DNA mismatch repair protein (MSH6), Sus scrofa [A0A287AEU7]

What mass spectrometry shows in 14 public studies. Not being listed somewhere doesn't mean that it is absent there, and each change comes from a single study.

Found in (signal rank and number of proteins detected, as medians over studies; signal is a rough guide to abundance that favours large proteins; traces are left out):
granulosa cells — no. 180 of 3700 (2 studies, 140 to 220)
jejunum — no. 610 of 1300 (1 study)
anterior pituitary cells — no. 1700 of 6400 (1 study)
jejunum (Sus scrofa domesticus with Porcine epidemic diarrhea virus) — no. 760 of 1300 (1 study)
pancreatic ductal organoids — no. 2100 of 8300 (1 study)
endometrium — no. 1900 of 5100 (1 study)
peripheral blood mononuclear cells — no. 1500 of 2800 (1 study)
liver — no. 2200 of 5600 (1 study)
pituitary gland — no. 2500 of 6400 (1 study)
pancreas — no. 2800 of 6000 (1 study)
heart left ventricle — no. 2400 of 3500 (1 study)
lung — no. 3500 of 6100 (1 study)

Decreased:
240 days vs 60 days of age, in backfat of Ningxiang barrow pigs: 1.4× (n=3)
PEDV infection vs uninfected control, in jejunum of 7-day-old piglets: 2.5× (n=7)

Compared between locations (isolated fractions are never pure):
jejunum vs proximal colon, in gastrointestinal mucus of adult pig: 1.4× lower (n=3)